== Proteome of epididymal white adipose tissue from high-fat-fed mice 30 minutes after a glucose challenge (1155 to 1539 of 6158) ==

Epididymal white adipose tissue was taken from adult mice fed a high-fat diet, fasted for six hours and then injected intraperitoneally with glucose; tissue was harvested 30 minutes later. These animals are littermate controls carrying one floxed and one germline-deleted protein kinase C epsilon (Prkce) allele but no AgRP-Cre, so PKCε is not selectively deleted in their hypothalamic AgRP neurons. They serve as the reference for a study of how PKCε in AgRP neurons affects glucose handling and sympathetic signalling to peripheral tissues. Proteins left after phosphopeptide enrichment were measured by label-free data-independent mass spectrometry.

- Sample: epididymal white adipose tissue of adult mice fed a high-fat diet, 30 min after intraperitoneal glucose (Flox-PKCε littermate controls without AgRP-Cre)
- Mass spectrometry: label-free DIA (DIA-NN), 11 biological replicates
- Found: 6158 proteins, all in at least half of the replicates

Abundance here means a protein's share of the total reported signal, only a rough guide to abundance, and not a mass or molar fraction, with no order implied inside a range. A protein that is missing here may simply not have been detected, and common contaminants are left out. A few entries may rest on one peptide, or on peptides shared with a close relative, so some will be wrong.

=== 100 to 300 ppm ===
- Abhd15 – Protein ABHD15
- Acaca – Acetyl-CoA carboxylase 1
- Acad11 – Acyl-CoA dehydrogenase family member 11
- Acad9 – Complex I assembly factor ACAD9, mitochondrial
- Actr10 – Actin-related protein 10
- Acyp2 – Acylphosphatase-2
- Agk – Acylglycerol kinase, mitochondrial
- Ak1 – Adenylate kinase isoenzyme 1
- Aldh3a2 – Aldehyde dehydrogenase family 3 member A2
- Aldh7a1 – Alpha-aminoadipic semialdehyde dehydrogenase
- Apool – MICOS complex subunit Mic27
- Arcn1 – Coatomer subunit delta
- Arfgap1 – ADP-ribosylation factor GTPase-activating protein 1
- Arsa – Arylsulfatase A
- Asl – Argininosuccinate lyase
- Atad1 – Outer mitochondrial transmembrane helix translocase
- Atp1a1 – Sodium/potassium-transporting ATPase subunit alpha-1
- Atp2a2 – Sarcoplasmic/endoplasmic reticulum calcium ATPase 2
- Atp6v1f – V-type proton ATPase subunit F
- Bid – BH3-interacting domain death agonist
- Cab39 – Calcium-binding protein 39
- Cand1 – Cullin-associated NEDD8-dissociated protein 1
- Cd34 – Hematopoietic progenitor cell antigen CD34
- Cdc42ep1 – Cdc42 effector protein 1
- Cfi – Complement factor I
- Cisd2 – CDGSH iron-sulfur domain-containing protein 2
- Ckap4 – Cytoskeleton-associated protein 4
- Col6a5 – Collagen alpha-5(VI) chain
- Copb2 – Coatomer subunit beta'
- Copg1 – Coatomer subunit gamma-1
- Cox7a2 – Cytochrome c oxidase subunit 7A2, mitochondrial
- Cox7b – Cytochrome c oxidase subunit 7B, mitochondrial
- Cox7c – Cytochrome c oxidase subunit 7C, mitochondrial
- Csnk2a1 – Casein kinase II subunit alpha
- Cspg4 – Chondroitin sulfate proteoglycan 4
- Cuta – Protein CutA
- Cygb – Cytoglobin
- Dad1 – Dolichyl-diphosphooligosaccharide--protein glycosyltransferase subunit DAD1
- Dag1 – Dystroglycan 1
- Dctn6 – Dynactin subunit 6
- Ddx1 – ATP-dependent RNA helicase DDX1
- Ddx5 – Probable ATP-dependent RNA helicase DDX5
- Des – Desmin
- Dhx9 – ATP-dependent RNA helicase A
- Dnajc11 – DnaJ homolog subfamily C member 11
- Dnm1l – Dynamin-1-like protein
- Dpp3 – Dipeptidyl peptidase 3
- Dtx3l – E3 ubiquitin-protein ligase DTX3L
- Eef1e1 – Eukaryotic translation elongation factor 1 epsilon-1
- Eif2s1 – Eukaryotic translation initiation factor 2 subunit 1
- Eif3c – Eukaryotic translation initiation factor 3 subunit C
- Eif4b – Eukaryotic translation initiation factor 4B
- Eloc – Elongin-C
- Ergic1 – Endoplasmic reticulum-Golgi intermediate compartment protein 1
- Erp44 – Endoplasmic reticulum resident protein 44
- Fbn1 – Fibrillin-1
- Fetub – Fetuin-B
- Fhit – Bis(5'-adenosyl)-triphosphatase
- Fscn1 – Fascin
- Fus – RNA-binding protein FUS
- Gimap4 – GTPase IMAP family member 4
- Gls – Glutaminase kidney isoform, mitochondrial
- Gmfb – Glia maturation factor beta
- Gpd2 – Glycerol-3-phosphate dehydrogenase, mitochondrial
- H2-K1
- Hacd3 – Very-long-chain (3R)-3-hydroxyacyl-CoA dehydratase 3
- Has1 – Hyaluronan synthase 1
- Hnrnph1 – Heterogeneous nuclear ribonucleoprotein H
- Hnrnpr
- Hnrnpul1 – Heterogeneous nuclear ribonucleoprotein U-like protein 1
- Hnrnpul2 – Heterogeneous nuclear ribonucleoprotein U-like protein 2
- Iah1 – Isoamyl acetate-hydrolyzing esterase 1 homolog
- Igsf8 – Immunoglobulin superfamily member 8
- Irf3 – Interferon regulatory factor 3
- Isg15 – Ubiquitin-like protein ISG15
- Itga6 – Integrin alpha-6
- Itih1 – Inter-alpha-trypsin inhibitor heavy chain H1
- Kctd12 – BTB/POZ domain-containing protein KCTD12
- Khdrbs1 – KH domain-containing, RNA-binding, signal transduction-associated protein 1
- Lactb2 – Endoribonuclease LACTB2
- Lamtor1 – Ragulator complex protein LAMTOR1
- Ldah – Lipid droplet-associated hydrolase
- Lep – Leptin
- Lnpep – Leucyl-cystinyl aminopeptidase
- Lonp1 – Lon protease homolog, mitochondrial
- Lpcat3 – Lysophospholipid acyltransferase 5
- Lrrfip1 – Leucine-rich repeat flightless-interacting protein 1
- Lypla2 – Acyl-protein thioesterase 2
- Man2b1 – Lysosomal alpha-mannosidase
- Maob – Amine oxidase [flavin-containing] B
- Mat2a – S-adenosylmethionine synthase isoform type-2
- Mogs – Mannosyl-oligosaccharide glucosidase
- Mpc2 – Mitochondrial pyruvate carrier 2
- Mpdu1 – Mannose-P-dolichol utilization defect 1 protein
- Mtap – S-methyl-5'-thioadenosine phosphorylase
- Naaa – N-acylethanolamine-hydrolyzing acid amidase
- Nampt – Nicotinamide phosphoribosyltransferase
- Ndufa12 – NADH dehydrogenase [ubiquinone] 1 alpha subcomplex subunit 12
- Ndufa7 – NADH dehydrogenase [ubiquinone] 1 alpha subcomplex subunit 7
- Ndufs8 – NADH dehydrogenase [ubiquinone] iron-sulfur protein 8, mitochondrial
- Nudt19 – Acyl-coenzyme A diphosphatase NUDT19
- Ociad1 – OCIA domain-containing protein 1
- Ostf1 – Osteoclast-stimulating factor 1
- Oxr1 – Oxidation resistance protein 1
- Pak2 – Serine/threonine-protein kinase PAK 2
- Palm – Paralemmin-1
- Papss2 – Bifunctional 3'-phosphoadenosine 5'-phosphosulfate synthase 2
- Pea15 – Astrocytic phosphoprotein PEA-15
- Pex19 – Peroxisomal biogenesis factor 19
- Pfkl – ATP-dependent 6-phosphofructokinase, liver type
- Pitpnb – Phosphatidylinositol transfer protein beta isoform
- Plbd2 – Putative phospholipase B-like 2
- Ppm1b – Protein phosphatase 1B
- Ppp2r2a – Serine/threonine-protein phosphatase 2A 55 kDa regulatory subunit B alpha isoform
- Ppp2r5a – Serine/threonine-protein phosphatase 2A 56 kDa regulatory subunit alpha isoform
- Prkaca – cAMP-dependent protein kinase catalytic subunit alpha
- Prrc1 – Protein PRRC1
- Psmb3 – Proteasome subunit beta type-3
- Psmd1 – 26S proteasome non-ATPase regulatory subunit 1
- Psmd13 – 26S proteasome non-ATPase regulatory subunit 13
- Psmd14 – 26S proteasome non-ATPase regulatory subunit 14
- Psmd2 – 26S proteasome non-ATPase regulatory subunit 2
- Psmd4 – 26S proteasome non-ATPase regulatory subunit 4
- Psph – Phosphoserine phosphatase
- Ptgis – Prostacyclin synthase
- Ptpn6 – Tyrosine-protein phosphatase non-receptor type 6
- Ptprc – Receptor-type tyrosine-protein phosphatase C
- Purb – Transcriptional regulator protein Pur-beta
- Pvr
- Pycr3 – Pyrroline-5-carboxylate reductase 3
- Pygl – Glycogen phosphorylase, liver form
- Rab34 – Ras-related protein Rab-34
- Rad23b – UV excision repair protein RAD23 homolog B
- Ralb – Ras-related protein Ral-B
- Rasa3 – Ras GTPase-activating protein 3
- Rdh14 – Retinol dehydrogenase 14
- Rheb – GTP-binding protein Rheb
- Rida – 2-iminobutanoate/2-iminopropanoate deaminase
- Rpl22l1 – Ribosomal protein eL22-like 1
- Rpl34 – Large ribosomal subunit protein eL34
- Rpl35 – Large ribosomal subunit protein uL29
- Rpl36 – Large ribosomal subunit protein eL36
- Rps10 – Small ribosomal subunit protein eS10
- Serpina3n – Serine protease inhibitor A3N
- Sgpl1 – Sphingosine-1-phosphate lyase 1
- Slc25a20 – Mitochondrial carnitine/acylcarnitine carrier protein
- Slc25a24 – Mitochondrial adenyl nucleotide antiporter SLC25A24
- Slirp – SRA stem-loop-interacting RNA-binding protein, mitochondrial
- Snrnp70 – U1 small nuclear ribonucleoprotein 70 kDa
- Snrpd2 – Small nuclear ribonucleoprotein Sm D2
- Sorbs3 – Vinexin
- Srsf2 – Serine/arginine-rich splicing factor 2
- Stat1 – Signal transducer and activator of transcription 1
- Tardbp – TAR DNA-binding protein 43
- Tbca – Tubulin-specific chaperone A
- Tex49
- Tfg
- Thrsp – Thyroid hormone-inducible hepatic protein
- Tma7 – Translation machinery-associated protein 7
- Tmco1 – Calcium load-activated calcium channel
- Tmpo
- Tnks1bp1 – 182 kDa tankyrase-1-binding protein
- Tns2 – Tensin-2
- Tor1b – Torsin-1B
- Trappc3 – Trafficking protein particle complex subunit 3
- Tsnax – Translin-associated protein X
- Txnrd2 – Thioredoxin reductase 2, mitochondrial
- Uba7 – Ubiquitin-like modifier-activating enzyme 7
- Ube2j1 – Ubiquitin-conjugating enzyme E2 J1
- Ube2m – NEDD8-conjugating enzyme Ubc12
- Ubqln1 – Ubiquilin-1
- Ufc1 – Ubiquitin-fold modifier-conjugating enzyme 1
- Ugp2 – UTP--glucose-1-phosphate uridylyltransferase
- Uso1 – General vesicular transport factor p115
- Usp14 – Ubiquitin carboxyl-terminal hydrolase 14
- Vac14 – Protein VAC14 homolog
- Vps13c – Intermembrane lipid transfer protein VPS13C
- Vps25 – Vacuolar protein-sorting-associated protein 25
- Vwa1 – von Willebrand factor A domain-containing protein 1

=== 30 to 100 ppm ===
- 1600014C10Rik
- Abi1 – Abl interactor 1
- Ace – Angiotensin-converting enzyme
- Acot2 – Acyl-coenzyme A thioesterase 2, mitochondrial
- Actr1a – Alpha-centractin
- Add1 – Alpha-adducin
- Adpgk – ADP-dependent glucokinase
- Ahsa1 – Activator of 90 kDa heat shock protein ATPase homolog 1
- Akr1b8 – Aldose reductase-related protein 2
- Alas1 – 5-aminolevulinate synthase, non-specific, mitochondrial
- Apol7c
- Aprt – Adenine phosphoribosyltransferase
- Arhgap1 – Rho GTPase-activating protein 1
- Arhgap25 – Rho GTPase-activating protein 25
- Arhgdib – Rho GDP-dissociation inhibitor 2
- Arhgef1 – Rho guanine nucleotide exchange factor 1
- Arl6ip1 – ADP-ribosylation factor-like protein 6-interacting protein 1
- Arpp19 – cAMP-regulated phosphoprotein 19
- Aspa – Aspartoacylase
- Atg3 – Ubiquitin-like-conjugating enzyme ATG3
- Atp1a2 – Sodium/potassium-transporting ATPase subunit alpha-2
- Atp2b4 – Plasma membrane calcium-transporting ATPase 4
- Atp5pd – ATP synthase peripheral stalk subunit d, mitochondrial
- Bcl2l13 – Bcl-2-like protein 13
- Bin1 – Myc box-dependent-interacting protein 1
- Bzw1 – eIF5-mimic protein 2
- Casp6 – Caspase-6
- Cd38 – ADP-ribosyl cyclase/cyclic ADP-ribose hydrolase 1
- Cd44 – CD44 antigen
- Cd63 – CD63 antigen
- Cd74 – H-2 class II histocompatibility antigen gamma chain
- Ces1b
- Chmp3 – Charged multivesicular body protein 3
- Chmp4b – Charged multivesicular body protein 4b
- Clcc1 – Chloride channel CLIC-like protein 1
- Cltb – Clathrin light chain B
- Clybl – Citramalyl-CoA lyase, mitochondrial
- Col3a1 – Collagen alpha-1(III) chain
- Colgalt1 – Procollagen galactosyltransferase 1
- Cops3 – COP9 signalosome complex subunit 3
- Coro7 – Coronin-7
- Cpn2 – Carboxypeptidase N subunit 2
- Crat – Carnitine O-acetyltransferase
- Creg1 – Protein CREG1
- Ctnnd1 – Catenin delta-1
- Cyb5r1 – NADH-cytochrome b5 reductase 1
- Cyrib – CYFIP-related Rac1 interactor B
- Dctn3 – Dynactin subunit 3
- Ddx39b – Spliceosome RNA helicase Ddx39b
- Dek – Protein DEK
- Dgat1 – Diacylglycerol O-acyltransferase 1
- Dguok – Deoxyguanosine kinase, mitochondrial
- Dpysl3 – Dihydropyrimidinase-related protein 3
- Dtd2 – D-aminoacyl-tRNA deacylase 2
- Echdc3 – Enoyl-CoA hydratase domain-containing protein 3, mitochondrial
- Ecpas – Proteasome adapter and scaffold protein ECM29
- Edf1 – Endothelial differentiation-related factor 1
- Ehd3 – EH domain-containing protein 3
- Eif3m – Eukaryotic translation initiation factor 3 subunit M
- Eif4a2 – Eukaryotic initiation factor 4A-II
- Eif4e3 – Eukaryotic translation initiation factor 4E type 3
- Eif4g1 – Eukaryotic translation initiation factor 4 gamma 1
- Eif5 – Eukaryotic translation initiation factor 5
- Eif6 – Eukaryotic translation initiation factor 6
- Fam114a2 – Protein FAM114A2
- FAM120A – Constitutive coactivator of PPAR-gamma-like protein 1
- Farsa – Phenylalanine--tRNA ligase alpha subunit
- Farsb – Phenylalanine--tRNA ligase beta subunit
- Fis1 – Mitochondrial fission 1 protein
- Flot1 – Flotillin-1
- Fmr1 – Fragile X messenger ribonucleoprotein 1
- Fnta – Protein farnesyltransferase/geranylgeranyltransferase type-1 subunit alpha
- Gale – UDP-glucose 4-epimerase
- Galk1 – Galactokinase
- Gamt – Guanidinoacetate N-methyltransferase
- Gdi1 – Rab GDP dissociation inhibitor alpha
- Ggact – Gamma-glutamylaminecyclotransferase
- Git2 – ARF GTPase-activating protein GIT2
- Gla – Alpha-galactosidase A
- Gna13 – Guanine nucleotide-binding protein subunit alpha-13
- Gpihbp1 – Glycosylphosphatidylinositol-anchored high density lipoprotein-binding protein 1
- Gpm6a – Neuronal membrane glycoprotein M6-a
- Grpel1 – GrpE protein homolog 1, mitochondrial
- Gstm5 – Glutathione S-transferase Mu 5
- Hccs – Holocytochrome c-type synthase
- Heatr5a – HEAT repeat-containing protein 5A
- Hexb – Beta-hexosaminidase subunit beta
- Hnmt – Histamine N-methyltransferase
- Hspb8 – Heat shock protein beta-8
- Hypk – Huntingtin-interacting protein K
- Igf2r – Cation-independent mannose-6-phosphate receptor
- Ipo7 – Importin-7
- Isoc2a – Isochorismatase domain-containing protein 2A
- Itgav – Integrin alpha-V
- Itgb2 – Integrin beta-2
- Itsn1 – Intersectin-1
- Khsrp – Far upstream element-binding protein 2
- Kif5b – Kinesin-1 heavy chain
- Krt19 – Keratin, type I cytoskeletal 19
- Ldhd – Probable D-lactate dehydrogenase, mitochondrial
- Lgals8 – Galectin-8
- Lrpprc – Leucine-rich PPR motif-containing protein, mitochondrial
- Ltbp4 – Latent-transforming growth factor beta-binding protein 4
- Lyrm4 – LYR motif-containing protein 4
- Lzic – Protein LZIC
- Mapk14 – Mitogen-activated protein kinase 14
- Mars1 – Methionine--tRNA ligase, cytoplasmic
- Mavs – Mitochondrial antiviral-signaling protein
- Mecp2 – Methyl-CpG-binding protein 2
- Mesd – LRP chaperone MESD
- Metap2 – Methionine aminopeptidase 2
- Mgl2
- Mmd – Monocyte to macrophage differentiation factor
- Mmut – Methylmalonyl-CoA mutase, mitochondrial
- Mrpl27 – Large ribosomal subunit protein bL27m
- Mycbp – c-Myc-binding protein
- Myg1 – MYG1 exonuclease
- Myo1d – Unconventional myosin-Id
- Naglu
- Ndufb4 – NADH dehydrogenase [ubiquinone] 1 beta subcomplex subunit 4
- Ndufb5 – NADH dehydrogenase [ubiquinone] 1 beta subcomplex subunit 5, mitochondrial
- Nedd4l – E3 ubiquitin-protein ligase NEDD4-like
- Niban1 – Protein Niban 1
- Nipsnap2 – Protein NipSnap homolog 2
- Nomo1 – BOS complex subunit NOMO1
- Nt5c2 – Cytosolic purine 5'-nucleotidase
- Nucb1 – Nucleobindin-1
- Nudc – Nuclear migration protein nudC
- Nudt2 – Bis(5'-nucleosyl)-tetraphosphatase [asymmetrical]
- Pdap1 – 28 kDa heat- and acid-stable phosphoprotein
- Pdcd6 – Programmed cell death protein 6
- Pecam1 – Platelet endothelial cell adhesion molecule
- Pfkp – ATP-dependent 6-phosphofructokinase, platelet type
- Pgm2 – Phosphopentomutase
- Pgp – Glycerol-3-phosphate phosphatase
- Phb1 – Prohibitin 1
- Phyhd1 – Phytanoyl-CoA dioxygenase domain-containing protein 1
- Pitpna – Phosphatidylinositol transfer protein alpha isoform
- Plgrkt – Plasminogen receptor (KT)
- Plin3 – Perilipin-3
- Pltp – Phospholipid transfer protein
- Plxdc2 – Plexin domain-containing protein 2
- Pmm2 – Phosphomannomutase 2
- Pmpca – Mitochondrial-processing peptidase subunit alpha
- Ppp1cb – Serine/threonine-protein phosphatase PP1-beta catalytic subunit
- Ppp1r7 – Protein phosphatase 1 regulatory subunit 7
- Prcp – Lysosomal Pro-X carboxypeptidase
- Preb – Guanine nucleotide-exchange factor SEC12
- Prkra – Interferon-inducible double-stranded RNA-dependent protein kinase activator A
- Psmc3 – 26S proteasome regulatory subunit 6A
- Psmd12 – 26S proteasome non-ATPase regulatory subunit 12
- Psmd8 – 26S proteasome non-ATPase regulatory subunit 8
- Psmd9 – 26S proteasome non-ATPase regulatory subunit 9
- Ptgr2 – Prostaglandin reductase 2
- Ptpn23 – Tyrosine-protein phosphatase non-receptor type 23
- Pycard – Apoptosis-associated speck-like protein containing a CARD
- Rab5c – Ras-related protein Rab-5C
- Rabif – Guanine nucleotide exchange factor MSS4
- Rasip1 – Ras-interacting protein 1
- Rbbp9 – Serine hydrolase RBBP9
- Rcn2 – Reticulocalbin-2
- Rpl30 – Large ribosomal subunit protein eL30
- Rps27 – Small ribosomal subunit protein eS27
- Rps27a – Ubiquitin-ribosomal protein eS31 fusion protein
- Rps27l – Small ribosomal subunit protein eS27-like
- Rps6 – Small ribosomal subunit protein eS6
- Rusf1 – RUS family member 1
- Serpinf1 – Pigment epithelium-derived factor
- Sfxn1 – Sideroflexin-1
- Sgta – Small glutamine-rich tetratricopeptide repeat-containing protein alpha
- Slc22a3 – Solute carrier family 22 member 3
- Snap23 – Synaptosomal-associated protein 23
- Snrpd3 – Small nuclear ribonucleoprotein Sm D3
- Sntb1 – Beta-1-syntrophin
- Sord – Sorbitol dehydrogenase
- Sqor – Sulfide:quinone oxidoreductase, mitochondrial
- Ssb – Lupus La protein homolog
- Sts – Steryl-sulfatase
- Sub1 – Activated RNA polymerase II transcriptional coactivator p15
- Tbcel – Tubulin-specific chaperone cofactor E-like protein
- Tex264 – Testis-expressed protein 264 homolog
- Tgfbi – Transforming growth factor-beta-induced protein ig-h3
- Tm9sf2 – Transmembrane 9 superfamily member 2
- Tmed7
- Tmem135 – Transmembrane protein 135
- Tmem182 – Transmembrane protein 182
- Tmx3 – Protein disulfide-isomerase TMX3
- Tnpo2 – Transportin-2
- Tom1l2 – TOM1-like protein 2
- Tor1aip1 – Torsin-1A-interacting protein 1
- Tpd52 – Tumor protein D52
- Trio – Triple functional domain protein
- Trmt112 – Multifunctional methyltransferase subunit TRM112-like protein
- Tspo – Translocator protein
- Ttll12 – Tubulin--tyrosine ligase-like protein 12
- Tuba4a – Tubulin alpha-4A chain
- Txnrd1 – Thioredoxin reductase 1, cytoplasmic
- Ube4a – Ubiquitin conjugation factor E4 A
- Vdac3 – Non-selective voltage-gated ion channel VDAC3
- Vkorc1l1 – Vitamin K epoxide reductase complex subunit 1-like protein 1
- Vma21 – Vacuolar ATPase assembly integral membrane protein Vma21
- Vtn – Vitronectin
- Vwa8 – von Willebrand factor A domain-containing protein 8
- Wasf2 – Actin-binding protein WASF2
- Zc2hc1a – Zinc finger C2HC domain-containing protein 1A
- Zc3hav1 – Zinc finger CCCH-type antiviral protein 1